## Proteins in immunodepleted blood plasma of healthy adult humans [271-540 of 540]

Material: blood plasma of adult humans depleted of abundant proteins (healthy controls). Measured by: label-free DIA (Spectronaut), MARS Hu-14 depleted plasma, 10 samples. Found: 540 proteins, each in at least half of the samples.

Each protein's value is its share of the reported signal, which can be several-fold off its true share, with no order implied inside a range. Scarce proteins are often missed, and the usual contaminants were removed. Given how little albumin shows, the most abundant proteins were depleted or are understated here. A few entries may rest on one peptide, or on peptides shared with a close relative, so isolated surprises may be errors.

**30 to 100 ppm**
ANXA2 (Annexin A2)
ENPP2 (Autotaxin)
GSS (Glutathione synthetase)
IGHA2 (Immunoglobulin heavy constant alpha 2)
PFN1 (Profilin-1)
PI16 (Peptidase inhibitor 16)
PZP (Pregnancy zone protein)

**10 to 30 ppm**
ABI3BP (Target of Nesh-SH3)
ACAN (Aggrecan core protein)
ACE (Angiotensin-converting enzyme)
ADAMTSL4 (ADAMTS-like protein 4)
ADGRF5 (Adhesion G protein-coupled receptor F5)
ALCAM (CD166 antigen)
AMY2A (Pancreatic alpha-amylase)
APMAP (Adipocyte plasma membrane-associated protein)
APOF (Apolipoprotein F)
ASGR2 (Asialoglycoprotein receptor 2)
AXL (Tyrosine-protein kinase receptor UFO)
B3GNT2 (N-acetyllactosaminide beta-1,3-N-acetylglucosaminyltransferase 2)
B4GAT1 (Beta-1,4-glucuronyltransferase 1)
BLVRB (Flavin reductase (NADPH))
C1QTNF3 (Complement C1q tumor necrosis factor-related protein 3)
CA2 (Carbonic anhydrase 2)
CACNA2D1 (Voltage-dependent calcium channel subunit alpha-2/delta-1)
CAPN1 (Calpain-1 catalytic subunit)
CD163 (Scavenger receptor cysteine-rich type 1 protein M130)
CD248 (Endosialin)
CD93 (Complement component C1q receptor)
CDH1 (Cadherin-1)
CDH2 (Cadherin-2)
CDH6 (Cadherin-6)
CDHR5 (Cadherin-related family member 5)
CLSTN1 (Calsyntenin-1)
CNTN1 (Contactin-1)
COL1A1 (Collagen alpha-1(I) chain)
COL6A1 (Collagen alpha-1(VI) chain)
COL6A3 (Collagen alpha-3(VI) chain)
CPQ (Carboxypeptidase Q)
CTSB (Cathepsin B)
CTSC (Dipeptidyl peptidase 1)
CTSF (Cathepsin F)
CTSS (Cathepsin S)
CTSZ (Cathepsin Z)
ENG (Endoglin)
ENO1 (Alpha-enolase)
FAH (Fumarylacetoacetase)
FAM20C (Extracellular serine/threonine protein kinase FAM20C)
FAP (Prolyl endopeptidase FAP)
FCGR3B (Low affinity immunoglobulin gamma Fc region receptor III-B)
FGFR1 (Fibroblast growth factor receptor 1)
FLNA (Filamin-A)
FLT4 (Vascular endothelial growth factor receptor 3)
FUCA1 (Tissue alpha-L-fucosidase)
GGCT (Gamma-glutamylcyclotransferase)
GLIPR2 (Golgi-associated plant pathogenesis-related protein 1)
GPI (Glucose-6-phosphate isomerase)
GPNMB (Transmembrane glycoprotein NMB)
GSTP1 (Glutathione S-transferase P)
H4C1 (Histone H4)
H6PD (GDH/6PGL endoplasmic bifunctional protein)
HBA1 (Hemoglobin subunit alpha)
HEG1 (Protein HEG homolog 1)
HLA-B (HLA class I histocompatibility antigen, B alpha chain)
HSPA8 (Heat shock cognate 71 kDa protein)
HSPB1 (Heat shock protein beta-1)
HSPG2 (Basement membrane-specific heparan sulfate proteoglycan core protein)
HYOU1 (Hypoxia up-regulated protein 1)
ICAM3 (Intercellular adhesion molecule 3)
IGF2R (Cation-independent mannose-6-phosphate receptor)
IGFBP5 (Insulin-like growth factor-binding protein 5)
IGFBP7 (Insulin-like growth factor-binding protein 7)
IGHG2 (Immunoglobulin heavy constant gamma 2)
IL18BP (Interleukin-18-binding protein)
IL1R2 (Interleukin-1 receptor type 2)
IL6ST (Interleukin-6 receptor subunit beta)
INHBC (Inhibin beta C chain)
ISLR (Immunoglobulin superfamily containing leucine-rich repeat protein)
LAMB1 (Laminin subunit beta-1)
LRP1 (Prolow-density lipoprotein receptor-related protein 1)
LTF (Lactotransferrin)
MAN2A1 (Alpha-mannosidase 2)
MDH1 (Malate dehydrogenase, cytoplasmic)
MEGF8 (Multiple epidermal growth factor-like domains protein 8)
MGP (Matrix Gla protein)
MMRN2 (Multimerin-2)
MPO (Myeloperoxidase)
MRC2 (C-type mannose receptor 2)
MSN (Moesin)
MYOC (Myocilin)
NAGLU (Alpha-N-acetylglucosaminidase)
NCAM2 (Neural cell adhesion molecule 2)
NEO1 (Neogenin)
NID1 (Nidogen-1)
OGN (Mimecan)
OIT3 (Oncoprotein-induced transcript 3 protein)
OMD (Osteomodulin)
ORM1 (Alpha-1-acid glycoprotein 1)
P4HB (Protein disulfide-isomerase)
PCDH15 (Protocadherin-15)
PCYOX1 (Prenylcysteine oxidase 1)
PEBP4 (Phosphatidylethanolamine-binding protein 4)
PKP1 (Plakophilin-1)
PLTP (Phospholipid transfer protein)
PLXDC2 (Plexin domain-containing protein 2)
PODXL (Podocalyxin)
POF1B (Protein POF1B)
PON3 (Serum paraoxonase/lactonase 3)
POSTN (Periostin)
PRSS3 (Trypsin-3)
PSMA6 (Proteasome subunit alpha type-6)
PSMA7 (Proteasome subunit alpha type-7)
PSMB6 (Proteasome subunit beta type-6)
PTPRF (Receptor-type tyrosine-protein phosphatase F)
PTPRG (Receptor-type tyrosine-protein phosphatase gamma)
PTPRM (Receptor-type tyrosine-protein phosphatase mu)
RELN (Reelin)
ROBO4 (Roundabout homolog 4)
RTN4RL2 (Reticulon-4 receptor-like 2)
SAA1/SAA2 (Serum amyloid A-1 protein)
SEMA4B (Semaphorin-4B)
SERPINA11 (Serpin A11)
SLC3A2 (Amino acid transporter heavy chain SLC3A2)
SMR3B (Submaxillary gland androgen-regulated protein 3B)
SOD1 (Superoxide dismutase [Cu-Zn])
SPARC (SPARC)
TIMP1 (Metalloproteinase inhibitor 1)
TNC (Tenascin)
TPI1 (Triosephosphate isomerase)
TPM4 (Tropomyosin alpha-4 chain)
UMOD (Uromodulin)
VCL (Vinculin)
YWHAZ (14-3-3 protein zeta/delta)

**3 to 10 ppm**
ACTA2/ACTG2 (Actin, aortic smooth muscle)
ACTB (Actin, cytoplasmic 1)
ACTN1 (Alpha-actinin-1)
ADA2 (Adenosine deaminase 2)
ADGRG6 (Adhesion G-protein coupled receptor G6)
ALDOB (Fructose-bisphosphate aldolase B)
ALDOC (Fructose-bisphosphate aldolase C)
ANGPTL3 (Angiopoietin-related protein 3)
ANXA1 (Annexin A1)
APP (Amyloid-beta precursor protein)
ART3 (Ecto-ADP-ribosyltransferase 3)
B3GNT8 (UDP-GlcNAc:betaGal beta-1,3-N-acetylglucosaminyltransferase 8)
BASP1 (Brain acid soluble protein 1)
CADM1 (Cell adhesion molecule 1)
CALR (Calreticulin)
CAP1 (Adenylyl cyclase-associated protein 1)
CCL14 (C-C motif chemokine 14)
CD109 (CD109 antigen)
CEACAM1 (Cell adhesion molecule CEACAM1)
CFL1 (Cofilin-1)
CHIT1 (Chitotriosidase-1)
CNTN3 (Contactin-3)
CNTN4 (Contactin-4)
CPA4 (Carboxypeptidase A4)
CRHBP (Corticotropin-releasing factor-binding protein)
CSTB (Cystatin-B)
CTSH (Pro-cathepsin H)
CYCS (Cytochrome c)
DKK3 (Dickkopf-related protein 3)
DMKN (Dermokine)
DPEP2 (Dipeptidase 2)
EEF1A1/EEF1A1P5 (Elongation factor 1-alpha 1)
EGFR (Epidermal growth factor receptor)
EPHA1 (Ephrin type-A receptor 1)
ERAP1 (Endoplasmic reticulum aminopeptidase 1)
ERAP2 (Endoplasmic reticulum aminopeptidase 2)
EXTL2 (Exostosin-like 2)
FBN1 (Fibrillin-1)
FERMT3 (Fermitin family homolog 3)
FSTL1 (Follistatin-related protein 1)
FTL (Ferritin light chain)
FUCA2 (Plasma alpha-L-fucosidase)
GDI2 (Rab GDP dissociation inhibitor beta)
GM2A (Ganglioside GM2 activator)
GOT1 (Aspartate aminotransferase, cytoplasmic)
GP5 (Platelet glycoprotein V)
HEXB (Beta-hexosaminidase subunit beta)
HSP90AB1 (Heat shock protein HSP 90-beta)
IDH1 (Isocitrate dehydrogenase [NADP] cytoplasmic)
IGFBP1 (Insulin-like growth factor-binding protein 1)
IGHD (Immunoglobulin heavy constant delta)
IGKV2-28/IGKV2D-29/IGKV2D-30/… (Immunoglobulin kappa variable 2-28)
ITGB1 (Integrin beta-1)
KCTD12 (BTB/POZ domain-containing protein KCTD12)
L1CAM (Neural cell adhesion molecule L1)
LAMC1 (Laminin subunit gamma-1)
LCN2 (Neutrophil gelatinase-associated lipocalin)
LECT2 (Leukocyte cell-derived chemotaxin-2)
LEP (Leptin)
LGALSL (Galectin-related protein)
LILRA3 (Leukocyte immunoglobulin-like receptor subfamily A member 3)
LMAN2 (Vesicular integral-membrane protein VIP36)
MAN2A2 (Alpha-mannosidase 2x)
MEGF9 (Multiple epidermal growth factor-like domains protein 9)
MET (Hepatocyte growth factor receptor)
MGAT1 (Alpha-1,3-mannosyl-glycoprotein 2-beta-N-acetylglucosaminyltransferase)
MMP9 (Matrix metalloproteinase-9)
MRC1 (Macrophage mannose receptor 1)
NCCRP1 (F-box only protein 50)
NEGR1 (Neuronal growth regulator 1)
NME1/NME2 (Nucleoside diphosphate kinase A)
NOTCH2 (Neurogenic locus notch homolog protein 2)
NPC2 (NPC intracellular cholesterol transporter 2)
NRP2 (Neuropilin-2)
OLFM1 (Noelin)
PAM (Peptidyl-glycine alpha-amidating monooxygenase)
PARK7 (Parkinson disease protein 7)
PCDH18 (Protocadherin-18)
PCSK9 (Proprotein convertase subtilisin/kexin type 9)
PDGFRB (Platelet-derived growth factor receptor beta)
PDIA3 (Protein disulfide-isomerase A3)
PEAR1 (Platelet endothelial aggregation receptor 1)
PGK1 (Phosphoglycerate kinase 1)
PLA2G7 (Platelet-activating factor acetylhydrolase)
PNP (Purine nucleoside phosphorylase)
PPIA (Peptidyl-prolyl cis-trans isomerase A)
PPIB (Peptidyl-prolyl cis-trans isomerase B)
PRAP1 (Proline-rich acidic protein 1)
PRCP (Lysosomal Pro-X carboxypeptidase)
PSAPL1 (Proactivator polypeptide-like 1)
PSMA1 (Proteasome subunit alpha type-1)
PSMA2 (Proteasome subunit alpha type-2)
PSMA5 (Proteasome subunit alpha type-5)
PTPRS (Receptor-type tyrosine-protein phosphatase S)
RNASE1 (Ribonuclease pancreatic)
S100A14 (Protein S100-A14)
SERPINA12 (Serpin A12)
SLC38A10 (Solute carrier family 38 member 10)
SLPI (Antileukoproteinase)
SNED1 (Sushi, nidogen and EGF-like domain-containing protein 1)
SPARCL1 (SPARC-like protein 1)
SSC5D (Soluble scavenger receptor cysteine-rich domain-containing protein SSC5D)
TAGLN2 (Transgelin-2)
TFRC (Transferrin receptor protein 1)
TGOLN2 (Trans-Golgi network integral membrane protein 2)
TIE1 (Tyrosine-protein kinase receptor Tie-1)
TIMP2 (Metalloproteinase inhibitor 2)
TKT (Transketolase)
TLN1 (Talin-1)
TOLLIP (Toll-interacting protein)
TUBA1A (Tubulin alpha-1A chain)
TUBA4A (Tubulin alpha-4A chain)
TXN (Thioredoxin)
ZG16B (Pancreatic adenocarcinoma up-regulated factor)

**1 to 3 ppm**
AGA (N(4)-(beta-N-acetylglucosaminyl)-L-asparaginase)
CD59 (CD59 glycoprotein)
CD84 (SLAM family member 5)
CEACAM6 (Cell adhesion molecule CEACAM6)
CNTFR (Ciliary neurotrophic factor receptor subunit alpha)
COL15A1 (Collagen alpha-1(XV) chain)
GRN (Progranulin)
HTRA1 (Serine protease HTRA1)
LAMA2 (Laminin subunit alpha-2)
LYPD3 (Ly6/PLAUR domain-containing protein 3)
NOTCH1 (Neurogenic locus notch homolog protein 1)
NRCAM (Neuronal cell adhesion molecule)
OSMR (Oncostatin-M-specific receptor subunit beta)
PCDH12 (Protocadherin-12)
PLXNB1 (Plexin-B1)
S100A11 (Protein S100-A11)
SERPINE1 (Plasminogen activator inhibitor 1)
SFN (14-3-3 protein sigma)
SPP1 (Osteopontin)
TYMP (Thymidine phosphorylase)

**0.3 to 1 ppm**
CHGA (Chromogranin-A)
NOTCH3 (Neurogenic locus notch homolog protein 3)
PLEK (Pleckstrin)
PSAP (Prosaposin)